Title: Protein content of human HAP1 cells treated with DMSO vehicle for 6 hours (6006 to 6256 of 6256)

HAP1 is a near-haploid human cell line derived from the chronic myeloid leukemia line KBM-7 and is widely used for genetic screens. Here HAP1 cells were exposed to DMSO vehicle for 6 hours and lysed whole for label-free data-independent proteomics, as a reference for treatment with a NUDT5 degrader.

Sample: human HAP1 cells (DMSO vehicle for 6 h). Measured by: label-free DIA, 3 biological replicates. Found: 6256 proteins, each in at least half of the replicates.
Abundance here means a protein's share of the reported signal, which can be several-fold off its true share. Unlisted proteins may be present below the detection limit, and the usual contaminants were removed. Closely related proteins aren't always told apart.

rank	gene	protein	share (ppm)
6006	HDAC9	Histone deacetylase 9	4.4
6007	MUL1	Mitochondrial ubiquitin ligase activator of NFKB 1	4.4
6008	CTAGE1	cTAGE family member 2	4.4
6009	TRIM14	Tripartite motif-containing protein 14	4.4
6010	SCYL3	Protein-associating with the carboxyl-terminal domain of ezrin	4.3
6011	INO80E	INO80 complex subunit E	4.3
6012	MOB2	MOB kinase activator 2	4.3
6013	KMT2D	Histone-lysine N-methyltransferase 2D	4.3
6014	C1GALT1C1	C1GALT1-specific chaperone 1	4.3
6015	CCNT2	Cyclin-T2	4.3
6016	ATG12	Ubiquitin-like protein ATG12	4.3
6017	HMG20B	SWI/SNF-related matrix-associated actin-dependent regulator of chromatin subfamily E member 1-related	4.3
6018	OPTN	Optineurin	4.3
6019	CCDC91	Coiled-coil domain-containing protein 91	4.3
6020	POP4	Ribonuclease P protein subunit p29	4.3
6021	LZTR1	Leucine-zipper-like transcriptional regulator 1	4.3
6022	TAF5L	TAF5-like RNA polymerase II p300/CBP-associated factor-associated factor 65 kDa subunit 5L	4.3
6023	GPR180	Integral membrane protein GPR180	4.2
6024	PRKAB2	5'-AMP-activated protein kinase subunit beta-2	4.2
6025	CCNYL1	Cyclin-Y-like protein 1	4.2
6026	MGAT1	Alpha-1,3-mannosyl-glycoprotein 2-beta-N-acetylglucosaminyltransferase	4.2
6027	SATB2	DNA-binding protein SATB2	4.2
6028	RPS6KA5/RPS6KA4	Ribosomal protein S6 kinase alpha-5	4.2
6029	RHOF	Rho-related GTP-binding protein RhoF	4.2
6030	ULBP3	UL16-binding protein 3	4.2
6031	MSRA	Mitochondrial peptide methionine sulfoxide reductase	4.2
6032	TMOD2	Tropomodulin-2	4.2
6033	DCAF10	DDB1- and CUL4-associated factor 10	4.2
6034	VEZF1	Vascular endothelial zinc finger 1	4.1
6035	TGFBRAP1	Transforming growth factor-beta receptor-associated protein 1	4.1
6036	MRPL51	Large ribosomal subunit protein mL51	4.1
6037	RLIM	E3 ubiquitin-protein ligase RLIM	4.1
6038	KATNBL1	KATNB1-like protein 1	4.1
6039	NOTCH1	Neurogenic locus notch homolog protein 1	4.1
6040	PPP2R5D	Serine/threonine-protein phosphatase 2A 56 kDa regulatory subunit delta isoform	4.1
6041	RNASEL	2-5A-dependent ribonuclease	4.1
6042	ANKRD54	Ankyrin repeat domain-containing protein 54	4
6043	USP42	Ubiquitin carboxyl-terminal hydrolase 42	4
6044	CTTNBP2	Cortactin-binding protein 2	4
6045	PNPLA8	Calcium-independent phospholipase A2-gamma	4
6046	GGT7	Glutathione hydrolase 7	4
6047	KBTBD6	Kelch repeat and BTB domain-containing protein 6	4
6048	INO80	Chromatin-remodeling ATPase INO80	4
6049	SRD5A3	Polyprenal reductase	4
6050	FAHD2B	Oxaloacetate tautomerase FAHD2B, mitochondrial	4
6051	MICAL1	[F-actin]-monooxygenase MICAL1	3.9
6052	ARMC5	Armadillo repeat-containing protein 5	3.9
6053	ARHGAP21	Rho GTPase-activating protein 21	3.9
6054	CFAP57	Cilia- and flagella-associated protein 57	3.9
6055	TMEM131L	Transmembrane protein 131-like	3.9
6056	PPP1R11	E3 ubiquitin-protein ligase PPP1R11	3.9
6057	S100A8	Protein S100-A8	3.9
6058	TNIK	TRAF2 and NCK-interacting protein kinase	3.8
6059	AP5B1	AP-5 complex subunit beta-1	3.8
6060	CCP110	Centriolar coiled-coil protein of 110 kDa	3.8
6061	C6orf89	Bombesin receptor-activated protein C6orf89	3.8
6062	EML1	Echinoderm microtubule-associated protein-like 1	3.8
6063	SEC14L1	SEC14-like protein 1	3.8
6064	ST6GAL1	Beta-galactoside alpha-2,6-sialyltransferase 1	3.8
6065	CDR2	Cerebellar degeneration-related protein 2	3.8
6066	PLEKHA1	Pleckstrin homology domain-containing family A member 1	3.8
6067	POLG2	DNA polymerase subunit gamma-2	3.8
6068	PPP1R9A	Neurabin-1	3.8
6069	ATP11B	Phospholipid-transporting ATPase IF	3.8
6070	NEURL4	Neuralized-like protein 4	3.8
6071	BLTP3B	Bridge-like lipid transfer protein family member 3B	3.7
6072	TBX5	T-box transcription factor TBX5	3.7
6073	SIX4	Homeobox protein SIX4	3.7
6074	FBXO28	F-box only protein 28	3.7
6075	CWC25	Pre-mRNA-splicing factor CWC25 homolog	3.7
6076	PNPLA2	Patatin-like phospholipase domain-containing protein 2	3.7
6077	C7orf25	UPF0415 protein C7orf25	3.7
6078	MRTFA	Myocardin-related transcription factor A	3.7
6079	SLC39A6	Zinc transporter ZIP6	3.7
6080	LDLRAP1	Low density lipoprotein receptor adapter protein 1	3.7
6081	PCBP4	Poly(rC)-binding protein 4	3.7
6082	FEM1B	Protein fem-1 homolog B	3.7
6083	SCARF2	Scavenger receptor class F member 2	3.6
6084	FANCG	Fanconi anemia group G protein	3.6
6085	NME6	Nucleoside diphosphate kinase 6	3.6
6086	ING3	Inhibitor of growth protein 3	3.6
6087	MAP3K15	Mitogen-activated protein kinase kinase kinase 15	3.6
6088	TMEM68	DGAT1/2-independent enzyme synthesizing storage lipids	3.6
6089	EMSY	BRCA2-interacting transcriptional repressor EMSY	3.6
6090	FOXO6/FOXO1/FOXO4	Forkhead box protein O6	3.6
6091	DNAAF2	Protein kintoun	3.5
6092	ZNF451	E3 SUMO-protein ligase ZNF451	3.5
6093	NCOA7	Nuclear receptor coactivator 7	3.5
6094	ZER1	Protein zer-1 homolog	3.5
6095	USP25	Ubiquitin carboxyl-terminal hydrolase 25	3.5
6096	DNAJC16	DnaJ homolog subfamily C member 16	3.4
6097	CENPL	Centromere protein L	3.4
6098	SYT2/SYT1	Synaptotagmin-2	3.4
6099	MTHFSD	Methenyltetrahydrofolate synthase domain-containing protein	3.4
6100	MDM4	Protein Mdm4	3.4
6101	TRAPPC9	Trafficking protein particle complex subunit 9	3.4
6102	CST3	Cystatin-C	3.4
6103	MND1	Meiotic nuclear division protein 1 homolog	3.4
6104	LSM11	U7 snRNA-associated Sm-like protein LSm11	3.3
6105	C9orf72	Guanine nucleotide exchange factor C9orf72	3.3
6106	UVRAG	UV radiation resistance-associated gene protein	3.3
6107	PFKFB2	6-phosphofructo-2-kinase/fructose-2,6-bisphosphatase 2	3.3
6108	RAVER2	Ribonucleoprotein PTB-binding 2	3.3
6109	RGP1	RAB6A-GEF complex partner protein 2	3.3
6110	STX2	Syntaxin-2	3.3
6111	NPHP3	Nephrocystin-3	3.2
6112	CTSH	Pro-cathepsin H	3.2
6113	C1orf43	Protein C1orf43	3.2
6114	DTNA/DTNB	Dystrobrevin alpha	3.2
6115	FHIP1B	FHF complex subunit HOOK-interacting protein 1B	3.2
6116	RUFY3	Protein RUFY3	3.2
6117	CROT	Peroxisomal carnitine O-octanoyltransferase	3.2
6118	CAPN7	Calpain-7	3.2
6119	SH3BP5L	SH3 domain-binding protein 5-like	3.2
6120	UBE2Q2	Ubiquitin-conjugating enzyme E2 Q2	3.2
6121	C2orf69	Mitochondrial protein C2orf69	3.2
6122	SCD5	Stearoyl-CoA desaturase 5	3.2
6123	PRR14L/PRR14	Protein PRR14L	3.2
6124	SLC44A2	Choline transporter-like protein 2	3.2
6125	SECISBP2	Selenocysteine insertion sequence-binding protein 2	3.2
6126	CERS1	Ceramide synthase 1	3.2
6127	APPL2	DCC-interacting protein 13-beta	3.2
6128	TXNL4B	Thioredoxin-like protein 4B	3.2
6129	TAF9	Transcription initiation factor TFIID subunit 9	3.1
6130	MAP2K5	Dual specificity mitogen-activated protein kinase kinase 5	3.1
6131	TBC1D22A	TBC1 domain family member 22A	3.1
6132	ZNF589	Zinc finger protein 589	3.1
6133	AP4E1	AP-4 complex subunit epsilon-1	3.1
6134	PIK3R1	Phosphatidylinositol 3-kinase regulatory subunit alpha	3.1
6135	CABIN1	Calcineurin-binding protein cabin-1	3.1
6136	SLC38A9	Neutral amino acid transporter 9	3.1
6137	ITPKC	Inositol-trisphosphate 3-kinase C	3.1
6138	RASA2	Ras GTPase-activating protein 2	3.1
6139	ALMS1	Centrosome-associated protein ALMS1	3
6140	MACO1	Macoilin	3
6141	RAD9A	Cell cycle checkpoint control protein RAD9A	3
6142	H2BC3/H2BC15	Histone H2B type 1-B	3
6143	B3GLCT	Beta-1,3-glucosyltransferase	3
6144	NRBP2	Nuclear receptor-binding protein 2	3
6145	TRIO	Triple functional domain protein	3
6146	SLC41A3	Solute carrier family 41 member 3	3
6147	PANX1	Pannexin-1	3
6148	SERAC1	Protein SERAC1	3
6149	ANKRD11	Ankyrin repeat domain-containing protein 11	3
6150	WDR62	WD repeat-containing protein 62	3
6151	SH3GL3	Endophilin-A3	3
6152	DPM3	Dolichol-phosphate mannosyltransferase subunit 3	2.9
6153	RIC8B	Chaperone Ric-8B	2.9
6154	ASXL1	Polycomb group protein ASXL1	2.9
6155	RPP14	Ribonuclease P protein subunit p14	2.9
6156	POLR2I	DNA-directed RNA polymerase II subunit RPB9	2.9
6157	GPATCH2	G patch domain-containing protein 2	2.8
6158	SPATA20	Spermatogenesis-associated protein 20	2.8
6159	TMOD1	Tropomodulin-1	2.8
6160	MLX	Max-like protein X	2.8
6161	TEX2	Testis-expressed protein 2	2.8
6162	OSBPL1A	Oxysterol-binding protein-related protein 1	2.8
6163	MTRES1	Mitochondrial transcription rescue factor 1	2.8
6164	SIAH2/SIAH1	E3 ubiquitin-protein ligase SIAH2	2.8
6165	CACNB2/CACNB1/CACNB3/…	Voltage-dependent L-type calcium channel subunit beta-2	2.8
6166	SPA17	Sperm surface protein Sp17	2.8
6167	SNRNP25	U11/U12 small nuclear ribonucleoprotein 25 kDa protein	2.8
6168	SYDE1	Rho GTPase-activating protein SYDE1	2.8
6169	RALGPS2	Ras-specific guanine nucleotide-releasing factor RalGPS2	2.8
6170	USP38	Ubiquitin carboxyl-terminal hydrolase 38	2.7
6171	SALL1	Sal-like protein 1	2.7
6172	VPS13D	Intermembrane lipid transfer protein VPS13D	2.7
6173	LMBRD2	G-protein coupled receptor-associated protein LMBRD2	2.6
6174	MFSD3	Major facilitator superfamily domain-containing protein 3	2.6
6175	PCGF5	Polycomb group RING finger protein 5	2.6
6176	MSANTD2	Myb/SANT-like DNA-binding domain-containing protein 2	2.6
6177	PRPF40B	Pre-mRNA-processing factor 40 homolog B	2.6
6178	MTFR2	Mitochondrial fission regulator 2	2.6
6179	ARHGEF6	Rho guanine nucleotide exchange factor 6	2.6
6180	UBR3	E3 ubiquitin-protein ligase UBR3	2.6
6181	ZNF486/ZNF100/ZNF431/…	Zinc finger protein 486	2.6
6182	RNF41	E3 ubiquitin-protein ligase NRDP1	2.6
6183	ATF2	Cyclic AMP-dependent transcription factor ATF-2	2.6
6184	APBA3	Amyloid-beta A4 precursor protein-binding family A member 3	2.5
6185	PTRH1	Peptidyl-tRNA hydrolase	2.5
6186	ARHGAP45	Rho GTPase-activating protein 45	2.5
6187	TRPS1	Zinc finger transcription factor Trps1	2.4
6188	CNTRL	Centriolin	2.4
6189	TWNK	Twinkle mtDNA helicase	2.4
6190	MEX3D	RNA-binding protein MEX3D	2.4
6191	CMIP	C-Maf-inducing protein	2.4
6192	GNPTAB	N-acetylglucosamine-1-phosphotransferase subunits alpha/beta	2.4
6193	R3HDM1	R3H domain-containing protein 1	2.4
6194	TGFB1I1	Transforming growth factor beta-1-induced transcript 1 protein	2.4
6195	SLC35F2	Solute carrier family 35 member F2	2.3
6196	MYBL2	Myb-related protein B	2.3
6197	FHIP2A	FHF complex subunit HOOK interacting protein 2A	2.3
6198	GPC6	Glypican-6	2.3
6199	ENPP1	Ectonucleotide pyrophosphatase/phosphodiesterase family member 1	2.3
6200	SIRT6	NAD-dependent protein deacylase sirtuin-6	2.3
6201	RNF149	E3 ubiquitin-protein ligase RNF149	2.3
6202	H2BC5	Histone H2B type 1-D	2.2
6203	RBM23	Probable RNA-binding protein 23	2.2
6204	ADCK1	AarF domain-containing protein kinase 1	2.1
6205	EPHX2	Bifunctional epoxide hydrolase 2	2.1
6206	GMIP	GEM-interacting protein	2.1
6207	WHR1	Winged helix repair factor 1	2.1
6208	HERPUD1	Homocysteine-responsive endoplasmic reticulum-resident ubiquitin-like domain member 1 protein	2
6209	N4BP1	NEDD4-binding protein 1	2
6210	MALSU1	Mitochondrial assembly of ribosomal large subunit protein 1	2
6211	VAMP4	Vesicle-associated membrane protein 4	2
6212	UIMC1	BRCA1-A complex subunit RAP80	2
6213	AMER1	APC membrane recruitment protein 1	1.9
6214	FAM193A	Protein FAM193A	1.9
6215	FAM98C	Protein FAM98C	1.9
6216	IFT46	Intraflagellar transport protein 46 homolog	1.9
6217	BRIP1	Fanconi anemia group J protein	1.9
6218	BNIP3	BCL2/adenovirus E1B 19 kDa protein-interacting protein 3	1.8
6219	NRP1	Neuropilin-1	1.7
6220	RAB11FIP2	Rab11 family-interacting protein 2	1.7
6221	WASHC2C	WASH complex subunit 2C	1.7
6222	DOK1	Docking protein 1	1.6
6223	PPFIBP2	Liprin-beta-2	1.6
6224	UCP1	Mitochondrial brown fat uncoupling protein 1	1.6
6225	KRIT1	Krev interaction trapped protein 1	1.6
6226	NHEJ1	Non-homologous end-joining factor 1	1.6
6227	TRIM36	E3 ubiquitin-protein ligase TRIM36	1.6
6228	CTIF	CBP80/20-dependent translation initiation factor	1.5
6229	DEPTOR	DEP domain-containing mTOR-interacting protein	1.5
6230	TTYH3	Protein tweety homolog 3	1.5
6231	SLC7A6	Y+L amino acid transporter 2	1.5
6232	VANGL2	Vang-like protein 2	1.5
6233	CNTNAP2/GYPC	Contactin-associated protein-like 2	1.4
6234	GTF3A	Transcription factor IIIA	1.4
6235	XPR1	Solute carrier family 53 member 1	1.4
6236	MRPL52	Large ribosomal subunit protein mL52	1.4
6237	PUS7L	Pseudouridylate synthase PUS7L	1.4
6238	ARID4A	AT-rich interactive domain-containing protein 4A	1.3
6239	NISCH	Nischarin	1.2
6240	SIKE1	Suppressor of IKBKE 1	1.2
6241	MFGE8	Lactadherin	1.2
6242	GPAM	Glycerol-3-phosphate acyltransferase 1, mitochondrial	1.2
6243	NEFM	Neurofilament medium polypeptide	1.2
6244	NARF	Nuclear prelamin A recognition factor	1.1
6245	TRMT44	Probable tRNA (uracil-O(2)-)-methyltransferase	1.1
6246	TRIM13	E3 ubiquitin-protein ligase TRIM13	1.1
6247	C16orf87	UPF0547 protein C16orf87	1
6248	ZNF385A	Zinc finger protein 385A	1
6249	AMMECR1L	AMMECR1-like protein	1
6250	ZZZ3	ZZ-type zinc finger-containing protein 3	1
6251	RUFY2	RUN and FYVE domain-containing protein 2	0.97
6252	TBC1D20	TBC1 domain family member 20	0.93
6253	SPATA13/ARHGEF4/ARHGEF9	Spermatogenesis-associated protein 13	0.84
6254	SMUG1	Single-strand selective monofunctional uracil DNA glycosylase	0.79
6255	ANGEL2	Protein angel homolog 2	0.66
6256	ZNF180	Zinc finger protein 180	0.41